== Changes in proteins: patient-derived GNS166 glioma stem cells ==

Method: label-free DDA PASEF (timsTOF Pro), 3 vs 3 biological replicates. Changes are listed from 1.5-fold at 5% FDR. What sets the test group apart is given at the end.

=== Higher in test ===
Neuroserpin (SERPINI1): 34-fold, 3/3 agree, q=0.003; Tumor necrosis factor receptor superfamily member 16 (NGFR): 23-fold, 3/3 agree, q=0.01; Lysosomal acid lipase/cholesteryl ester hydrolase (LIPA): 20-fold, 3/3 agree, q=0.003; Heat shock-related 70 kDa protein 2 (HSPA2): 12-fold, 3/3 agree, q=0.004; Microtubule-associated protein RP/EB family member 2 (MAPRE2): 11-fold, 3/3 agree, q=0.02; Probable bifunctional dTTP/UTP pyrophosphatase/methyltransferase protein (ASMTL): 9-fold, 3/3 agree, q=0.03; Lysophospholipase-like protein 1 (LYPLAL1): 8.2-fold, 3/3 agree, q=0.03; Retrotransposon-derived protein PEG10 (PEG10): 8-fold, 3/3 agree, q=0.04; Cytosolic phospholipase A2 (PLA2G4A): 7.7-fold, 3/3 agree, q=0.02; Grancalcin (GCA): 7.5-fold, 3/3 agree, q=0.02; ADP-ribosylation factor-like protein 6 (ARL6): 7.5-fold, 3/3 agree, q=0.03; A-kinase anchor protein 12 (AKAP12): 7.4-fold, 3/3 agree, q=0.04.
Carbonic anhydrase 2 (CA2): 6.4-fold, 3/3 agree, q=0.03; Histone H1.0 (H1-0): 5.9-fold, 3/3 agree, q=0.02; Guanine nucleotide-binding protein G(i) subunit alpha-1 (GNAI1): 5-fold, 3/3 agree, q=0.03; Huntingtin-interacting protein 1-related protein (HIP1R): 4.8-fold, 3/3 agree, q=0.01; Beta-hexosaminidase subunit beta (HEXB): 4.8-fold, 3/3 agree, q=0.004; Nucleoside diphosphate kinase homolog 7 (NME7): 4.6-fold, 3/3 agree, q=0.03; Flavin reductase (NADPH) (BLVRB): 4.3-fold, 3/3 agree, q=0.04; Ras-related protein R-Ras (RRAS): 3.9-fold, 3/3 agree, q=0.02; Junctional adhesion molecule A (F11R): 3.9-fold, 3/3 agree, q=0.03; Cholinesterase (BCHE): 3.8-fold, 3/3 agree, q=0.02; Prenylcysteine oxidase 1 (PCYOX1): 3.8-fold, 3/3 agree, q=0.008; Tubulin beta-4A chain (TUBB4A): 3.8-fold, 3/3 agree, q=0.02.
Arfaptin-1 (ARFIP1): 3.7-fold, 3/3 agree, q=0.02; Lysosomal alpha-glucosidase (GAA): 3.6-fold, 3/3 agree, q=0.04; V-type proton ATPase subunit E 1 (ATP6V1E1): 3.4-fold, 3/3 agree, q=0.006; Transmembrane protein 41B (TMEM41B): 3.3-fold, 3/3 agree, q=0.04; Aldehyde dehydrogenase 1A1 (ALDH1A1): 3.2-fold, 3/3 agree, q=0.03; Thiopurine S-methyltransferase (TPMT): 3.1-fold, 3/3 agree, q=0.02; PDZ domain-containing protein GIPC1 (GIPC1): 3.1-fold, 3/3 agree, q=0.04; Ganglioside-induced differentiation-associated protein 1 (GDAP1): 3-fold, 3/3 agree, q=0.02; V-type proton ATPase 116 kDa subunit a 1 (ATP6V0A1): 3-fold, 3/3 agree, q=0.01; Ribosomal protein S6 kinase alpha-1 (RPS6KA1): 3-fold, 3/3 agree, q=0.04; Pre-B-cell leukemia transcription factor-interacting protein 1 (PBXIP1): 3-fold, 3/3 agree, q=0.02; Plastin-1 (PLS1): 2.8-fold, 3/3 agree, q=0.04.
Lysosomal acid glucosylceramidase (GBA1): 2.8-fold, 3/3 agree, q=0.02; Gelsolin (GSN): 2.8-fold, 3/3 agree, q=0.01; Basal cell adhesion molecule (BCAM): 2.7-fold, 3/3 agree, q=0.03; Putative phospholipase B-like 2 (PLBD2): 2.7-fold, 3/3 agree, q=0.03; Phosphatidylinositol 4-kinase type 2-alpha (PI4K2A): 2.7-fold, 3/3 agree, q=0.02; Laminin subunit gamma-1 (LAMC1): 2.5-fold, 3/3 agree, q=0.01; Glutathione S-transferase Mu 2 (GSTM2): 2.5-fold, 3/3 agree, q=0.04; Ubiquitin-like domain-containing CTD phosphatase 1 (UBLCP1): 2.5-fold, 3/3 agree, q=0.03; Transmembrane protein 70, mitochondrial (TMEM70): 2.5-fold, 3/3 agree, q=0.04; Prosaposin (PSAP): 2.4-fold, 3/3 agree, q=0.04; Carbonyl reductase [NADPH] 1 (CBR1): 2.4-fold, 3/3 agree, q=0.01; Medium-chain acyl-CoA ligase ACSF2, mitochondrial (ACSF2): 2.4-fold, 3/3 agree, q=0.04.
V-type proton ATPase subunit B, brain isoform (ATP6V1B2): 2.3-fold, 3/3 agree, q=0.05; Lysosomal protective protein (CTSA): 2.3-fold, 3/3 agree, q=0.02; Peroxiredoxin-1 (PRDX1): 2.3-fold, 3/3 agree, q=0.02; V-type proton ATPase catalytic subunit A (ATP6V1A): 2.3-fold, 3/3 agree, q=0.01; Ribose-phosphate pyrophosphokinase 2 (PRPS2): 2.3-fold, 3/3 agree, q=0.02; Tubulin beta-2B chain (TUBB2B): 2.2-fold, 3/3 agree, q=0.03; Synaptic vesicle membrane protein VAT-1 homolog (VAT1): 2.2-fold, 3/3 agree, q=0.02; Protein phosphatase methylesterase 1 (PPME1): 2.2-fold, 3/3 agree, q=0.03; Cytoplasmic aconitate hydratase (ACO1): 2.1-fold, 3/3 agree, q=0.04; Diablo IAP-binding mitochondrial protein (DIABLO): 2.1-fold, 3/3 agree, q=0.04; Fatty acid CoA ligase Acsl3 (ACSL3): 2.1-fold, 3/3 agree, q=0.04; Bifunctional methylenetetrahydrofolate dehydrogenase/cyclohydrolase, mitochondrial (MTHFD2): 2.1-fold, 3/3 agree, q=0.04.
Adipocyte plasma membrane-associated protein (APMAP): 2.1-fold, 3/3 agree, q=0.04; Cyclin-dependent kinase 5 (CDK5): 2.1-fold, 3/3 agree, q=0.04; Dihydropyrimidinase-related protein 2 (DPYSL2): 2.1-fold, 3/3 agree, q=0.03; SPARC (SPARC): 2.1-fold, 3/3 agree, q=0.02; Glutaminase kidney isoform, mitochondrial (GLS): 2-fold, 3/3 agree, q=0.02; Collagen alpha-1(XIV) chain (COL14A1): 2-fold, 3/3 agree, q=0.04; Lysosome-associated membrane glycoprotein 1 (LAMP1): 2-fold, 3/3 agree, q=0.02; 5'-nucleotidase domain-containing protein 2 (NT5DC2): 2-fold, 3/3 agree, q=0.02; Ornithine aminotransferase, mitochondrial (OAT): 2-fold, 3/3 agree, q=0.02; Asparagine synthetase [glutamine-hydrolyzing] (ASNS): 2-fold, 3/3 agree, q=0.04; Tubulin beta-3 chain (TUBB3): 1.9-fold, 3/3 agree, q=0.04; NADH-cytochrome b5 reductase 1 (CYB5R1): 1.9-fold, 3/3 agree, q=0.02.
Deoxynucleoside triphosphate triphosphohydrolase SAMHD1 (SAMHD1): 1.9-fold, 3/3 agree, q=0.04; PALM2-AKAP2 fusion protein (PALM2AKAP2): 1.9-fold, 3/3 agree, q=0.03; Lysosome-associated membrane glycoprotein 2 (LAMP2): 1.8-fold, 3/3 agree, q=0.03; Sodium/potassium-transporting ATPase subunit beta-1 (ATP1B1): 1.8-fold, 3/3 agree, q=0.04; Membrane-associated progesterone receptor component 2 (PGRMC2): 1.7-fold, 3/3 agree, q=0.04; Hydroxysteroid dehydrogenase-like protein 2 (HSDL2): 1.7-fold, 3/3 agree, q=0.04; Transferrin receptor protein 1 (TFRC): 1.6-fold, 3/3 agree, q=0.04; Staphylococcal nuclease domain-containing protein 1 (SND1): 1.6-fold, 3/3 agree, q=0.04.

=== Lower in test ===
Kinesin-like protein KIFC1 (KIFC1): 14-fold, 3/3 agree, q=0.01; Interferon-induced GTP-binding protein Mx1 (MX1): 10-fold, 3/3 agree, q=0.006; Tensin-3 (TNS3): 9.3-fold, 3/3 agree, q=0.02; Kinesin-like protein KIF22 (KIF22): 9.1-fold, 3/3 agree, q=0.008; Aurora kinase A (AURKA): 8.8-fold, 3/3 agree, q=0.01; Tetraspanin-9 (TSPAN9): 8.2-fold, 3/3 agree, q=0.03; Histone acetyltransferase KAT7 (KAT7): 7.6-fold, 3/3 agree, q=0.01; Histone H3.1 (H3C1): 7.6-fold, 3/3 agree, q=0.02; Ribonucleoside-diphosphate reductase subunit M2 (RRM2): 6-fold, 3/3 agree, q=0.03; DNA dC->dU-editing enzyme APOBEC-3B (APOBEC3B): 5.9-fold, 3/3 agree, q=0.006; Fanconi anemia group I protein (FANCI): 5.9-fold, 3/3 agree, q=0.03; Cyclin-dependent kinase 1 (CDK1): 5.8-fold, 3/3 agree, q=0.003; Golgi-resident adenosine 3',5'-bisphosphate 3'-phosphatase (BPNT2): 5.6-fold, 3/3 agree, q=0.03; Targeting protein for Xklp2 (TPX2): 5.5-fold, 3/3 agree, q=0.006; Ras GTPase-activating-like protein IQGAP3 (IQGAP3): 5.5-fold, 3/3 agree, q=0.02; Rac GTPase-activating protein 1 (RACGAP1): 5.3-fold, 3/3 agree, q=0.03; PH-interacting protein (PHIP): 5.2-fold, 3/3 agree, q=0.01; Tyrosine-protein kinase receptor UFO (AXL): 5.1-fold, 3/3 agree, q=0.01; Neuronal membrane glycoprotein M6-a (GPM6A): 5.1-fold, 3/3 agree, q=0.04; Nucleolar and spindle-associated protein 1 (NUSAP1): 5-fold, 3/3 agree, q=0.04; Cell division cycle protein 20 homolog (CDC20): 4.8-fold, 3/3 agree, q=0.01; G2 and S phase-expressed protein 1 (GTSE1): 4.8-fold, 3/3 agree, q=0.04; Growth arrest-specific protein 6 (GAS6): 4.8-fold, 3/3 agree, q=0.02; Ribonucleoprotein PTB-binding 1 (RAVER1): 4.3-fold, 3/3 agree, q=0.03.
Chromosome-associated kinesin KIF4A (KIF4A): 4.2-fold, 3/3 agree, q=0.02; General transcription factor II-I (GTF2I): 4.2-fold, 3/3 agree, q=0.008; E3 ubiquitin-protein ligase TRIM22 (TRIM22): 4.2-fold, 3/3 agree, q=0.01; Histone-lysine N-methyltransferase NSD2 (NSD2): 4-fold, 3/3 agree, q=0.01; Syndecan-1 (SDC1): 3.9-fold, 3/3 agree, q=0.02; Condensin complex subunit 1 (NCAPD2): 3.8-fold, 3/3 agree, q=0.01; Collagen alpha-1(VI) chain (COL6A1): 3.7-fold, 3/3 agree, q=0.01; DNA topoisomerase 2-alpha (TOP2A): 3.6-fold, 3/3 agree, q=0.006; Influenza virus NS1A-binding protein (IVNS1ABP): 3.5-fold, 3/3 agree, q=0.04; Proliferation marker protein Ki-67 (MKI67): 3.1-fold, 3/3 agree, q=0.02; E3 ubiquitin-protein ligase UHRF1 (UHRF1): 3-fold, 3/3 agree, q=0.04; Protein mono-ADP-ribosyltransferase PARP14 (PARP14): 2.9-fold, 3/3 agree, q=0.03; Golgi SNAP receptor complex member 1 (GOSR1): 2.9-fold, 3/3 agree, q=0.04; Lymphokine-activated killer T-cell-originated protein kinase (PBK): 2.9-fold, 3/3 agree, q=0.02; Metastasis-associated protein MTA1 (MTA1): 2.8-fold, 3/3 agree, q=0.02; Condensin complex subunit 3 (NCAPG): 2.7-fold, 3/3 agree, q=0.02; Myoferlin (MYOF): 2.5-fold, 3/3 agree, q=0.01; Ephrin type-A receptor 2 (EPHA2): 2.5-fold, 3/3 agree, q=0.01; Cytochrome b-c1 complex subunit 9 (UQCR10): 2.4-fold, 3/3 agree, q=0.04; Proteasome adapter and scaffold protein ECM29 (ECPAS): 2.3-fold, 3/3 agree, q=0.02; Structural maintenance of chromosomes protein 4 (SMC4): 2.2-fold, 3/3 agree, q=0.04; Transmembrane 9 superfamily member 4 (TM9SF4): 2.2-fold, 3/3 agree, q=0.02; Integrin beta-4 (ITGB4): 2.2-fold, 3/3 agree, q=0.02; Ceramide synthase 2 (CERS2): 2.1-fold, 3/3 agree, q=0.02.
Ribonucleoside-diphosphate reductase large subunit (RRM1): 2-fold, 3/3 agree, q=0.03; Flotillin-2 (FLOT2): 1.9-fold, 3/3 agree, q=0.02; Solute carrier family 2, facilitated glucose transporter member 1 (SLC2A1): 1.9-fold, 3/3 agree, q=0.02; Serpin H1 (SERPINH1): 1.7-fold, 3/3 agree, q=0.03; Dual specificity calcium/calmodulin-dependent 3',5'-cyclic nucleotide phosphodiesterase 1C (PDE1C): 1.7-fold, 3/3 agree, q=0.04.

The two groups: 5 µM DDI199 (48 h) vs untreated. DDI199 (contilistat) is an indole-based hybrid molecule. It combines parts of the HDAC inhibitor vorinostat (SAHA) with parts of contilisant, and is designed to inhibit histone deacetylases, monoamine oxidases and cholinesterases and to act on histamine H3 and sigma-1 receptors. Patient-derived GNS166 glioma stem cells, grown on laminin in serum-free medium with EGF and FGF, were exposed to 5 µM DDI199 for 48 hours. They were compared with untreated cells by label-free proteomics.

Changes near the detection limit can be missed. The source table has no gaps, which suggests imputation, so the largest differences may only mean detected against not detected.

Many of the proteins that fall are mitotic and DNA replication proteins, including KIFC1, AURKA, CDK1, TPX2, CDC20, NUSAP1, RRM2 and UHRF1. This fits the halt in proliferation that this HDAC-inhibiting compound causes, so part of the shift may reflect fewer dividing cells. Among the rises are the neuron-associated neuroserpin and the neurotrophin receptor NGFR, along with lysosomal enzymes such as LIPA, HEXB and GAA.